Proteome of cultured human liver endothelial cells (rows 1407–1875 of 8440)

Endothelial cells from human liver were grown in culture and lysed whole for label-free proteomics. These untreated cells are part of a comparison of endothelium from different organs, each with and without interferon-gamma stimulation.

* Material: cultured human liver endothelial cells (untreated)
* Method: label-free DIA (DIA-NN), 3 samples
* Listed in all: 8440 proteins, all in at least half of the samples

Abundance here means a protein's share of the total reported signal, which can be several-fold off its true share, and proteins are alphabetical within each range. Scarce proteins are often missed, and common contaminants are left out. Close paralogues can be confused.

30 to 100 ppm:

* AAMDC
* ABCF2
* ABHD14B
* ACAA1
* ACAD9
* ACBD3
* ACIN1
* ACSL3
* ACSL4
* ACTL6A
* ADA
* ADAM10
* ADAMTS4
* ADAR
* ADD1
* ADIRF
* ADK
* AFDN
* AFG2B
* AGK
* AGL
* AGRN
* AIDA
* AIFM1
* AK4
* AKR1C3
* AKT1
* ALG5
* AMPD2
* ANO10
* AP1G1
* AP3B1
* AP3M1
* APEH
* APLP2
* APPL1
* ARF5
* ARHGAP17
* ARID1B
* ARL1
* ARL8A
* ARNT
* ARPP19
* ARRB1
* ASCC3
* ATAD3B/ATAD3A
* ATP5IF1
* ATP6V1E1
* ATP6V1G1
* ATXN2L
* AVL9
* BAG3
* BAG6
* BCAT2
* BLVRB
* BMX
* BPNT1
* BTF3
* CAB39
* CAB39L/CAB39
* CACYBP
* CAPG
* CASP3
* CASP7
* CAT
* CAVIN3
* CBX1
* CCAR1
* CCDC47
* CCDC50
* CCDC6
* CCT6B
* CD47
* CDC5L
* CEPT1
* CERS2
* CHCHD3
* CHMP1A
* CHMP4B
* CHMP5
* CLINT1
* CLN5
* CNP
* COA3
* COPS2
* COPS6
* COX17
* COX6A1
* CPNE3
* CPT2
* CRKL
* CRTAP
* CSNK1A1
* CSTF2
* CTNNBL1
* CYB5R1
* CYRIB
* CZIB
* DAB2
* DAZAP1
* DCAKD
* DCP1B
* DDAH1
* DDX19A/DDX19B
* DEK
* DHRS7
* DKC1
* DKK3
* DLAT
* DNAJA1
* DNAJA2
* DNAJC8
* DNPH1
* DOCK9
* DRAP1
* DRG1
* DUSP23
* EBP
* EDNRB
* EIF2A
* EIF3I
* EIF3J
* ELMO1
* ENO2
* ENSA
* EPHA2
* EPS15L1
* ERBIN
* ERLIN2
* ESAM
* EXOC2
* EXOC7
* FAF2
* FAM120A
* FAM98A
* FBN2
* FCGRT
* FKBP5
* FLOT1
* FLRT2
* FNDC3B
* FTH1
* G3BP2
* GALE
* GALNS
* GALNT2
* GAR1
* GATD1
* GCDH
* GFM1
* GFPT1
* GFUS
* GGCT
* GGH
* GIMAP5
* GLTP
* GM2A
* GMDS
* GMPPB
* GNAI3
* GNL1
* GNPDA1
* GOLGB1
* GOLT1B
* GRB2
* GSDMD
* GSPT1/GSPT2
* GSTT1
* GSTT2/GSTT2B
* GTF2I
* GUSB
* H1-10
* HADH
* HAS1
* HCFC1
* HDAC1
* HDAC2
* HGS
* HIBCH
* HIP1R
* HOMER3
* HSD17B12
* HSD17B2
* HTRA2
* HYI
* IARS2
* IGFBP4
* IL6ST
* INF2
* IPO4
* IST1
* ITGA6
* ITGB3
* ITPA
* ITSN1
* KANK3
* KDM5C
* KDSR
* KIF1B
* KPNA2
* KPNA4
* LANCL1
* LIMA1
* LIMS3/LIMS4
* LONP1
* LRRC40
* LSM8
* LTBP1
* LUC7L2
* LZIC
* MAGT1
* MAP4K4
* MAVS
* MBOAT7
* MCFD2
* MFSD10
* MINPP1
* MLEC
* MOB1B/MOB1A
* MOB4
* MPST
* MRPL15
* MRPL17
* MRPL45
* MRPS34
* MT-ATP8
* MT-CO1
* MTA2
* MTAP
* MTHFD1L
* MYBBP1A
* MYO1D
* MYO6
* NAGA
* NASP
* NCEH1
* NCK1
* NCLN
* NCSTN
* NDRG3
* NDUFA13
* NDUFA2
* NDUFA5
* NDUFAB1
* NDUFAF2
* NDUFB1
* NDUFB2
* NDUFB3
* NDUFB9
* NDUFC2
* NDUFS7
* NDUFS8
* NDUFV1
* NECTIN2
* NFS1
* NID1
* NIT2
* NOMO1/NOMO2
* NOP56
* NOVA1/NOVA2
* NOVA2
* NPC1
* NPTN
* NRAS/HRAS/KRAS
* NTN4
* NUBP1
* NUDCD1
* NUMB
* NUP205
* NUP214
* NUP50
* NUP98
* NXN
* OCIAD1
* OGDH
* OSBP
* P3H3
* P3H4
* PABPN1
* PAIP1
* PALM
* PALMD
* PAPSS1
* PARVA
* PCBD1
* PCNP
* PDAP1
* PDCD4
* PDXDC1
* PEX14
* PFAS
* PFDN4
* PFDN5
* PFKM
* PGM1
* PGP
* PIN1
* PITPNB
* PLCG1
* PLS1
* PLXND1
* PNN
* POFUT1
* POR
* POTEI/POTEJ/POTEKP
* PPFIBP1
* PPIF
* PPIL1
* PPP1R12A
* PPP3CA
* PPT1
* PQBP1
* PREPL
* PRPF40A
* PRPF6
* PRPS2/PRPS1
* PRRC1
* PSMB8
* PSME4
* PTGS1
* PTK2
* PTPN1
* PTPN11
* PTPN14
* PTPRB
* PTRHD1
* PTX3
* PVR
* PXN
* PYCARD
* PYCR1
* PYGL
* Q6ZSR9 Uncharacterized protein FLJ45252
* QDPR
* RAB15
* RAB18
* RAB27A
* RAB32
* RAB35
* RAB3D
* RAB8A
* RABGGTA
* RABIF
* RAD21
* RAD23A
* RANBP2
* RANGAP1
* RAP2A/RAP2B/RAP2C
* RBM12
* RBM8A
* RBMS1
* RBX1
* RCC2
* REL
* RELA
* RPA2
* RPL36AL
* RRAS
* RTN3
* SACM1L
* SAE1
* SAFB
* SDHA
* SEC16A
* SEC23IP
* SEC62
* SEC63
* SEPTIN11
* SERPINB1
* SF3A1
* SF3A2
* SF3B5
* SF3B6
* SIAE
* SLC1A5
* SLC25A11
* SLC30A7
* SLC44A2
* SMU1
* SNRPA1
* SNRPF
* SNX1
* SNX2
* SNX6
* SNX9
* SORBS3
* SP100
* SPCS2
* SPNS1
* SPPL2A
* SPR
* SPTLC1
* SRP19
* SRPRA
* SRSF10
* SRSF2
* STARD3NL
* STAU1
* STING1
* STK24
* SUCLA2
* SUCLG2
* SUGT1
* SULT1A1
* SUMF2
* SUN2
* SUPT16H
* SYNE2
* SYNGR2
* SYNPO
* TBC1D15
* TBCB
* TCIRG1
* TFAM
* THYN1
* TIA1
* TIAL1
* TIE1
* TIPRL
* TKTL2
* TM9SF2
* TMCO1
* TMED2
* TMED7
* TMEM167A
* TMEM201
* TMEM205
* TNKS1BP1
* TOMM5
* TOMM70
* TOR3A
* TP53BP1
* TPM2
* TPP2
* TPR
* TRAP1
* TRAPPC3
* TRIP10
* TRIP11
* TRMT112
* TSC22D3
* TSN
* TTC1
* TTLL12
* TUBG1
* TWF1
* TWF2
* TXLNA
* UAP1
* UBA3
* UBFD1
* UBLCP1
* UBQLN1
* UBXN1
* UCHL3
* UQCRQ
* URM1
* USP25
* USP9Y/USP9X
* UTRN
* VAPB
* VMA21
* VPS41
* VPS4A
* VPS4B
* WASF2
* ZMPSTE24
* ZNF706
* ZRANB2